## Oryctolagus cuniculus CMBL (Carboxymethylenebutenolidase homolog)

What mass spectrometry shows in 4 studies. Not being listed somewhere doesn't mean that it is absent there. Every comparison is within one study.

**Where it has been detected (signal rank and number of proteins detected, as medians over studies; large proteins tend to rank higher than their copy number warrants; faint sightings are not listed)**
  liver  no. 47 of 800 (3 studies, 41 to 340)
  heart left ventricle  no. 390 of 4300 (1 study)
  liver (Oryctolagus cuniculus with Rabbit haemorrhagic disease virus)  no. 250 of 1200 (1 study)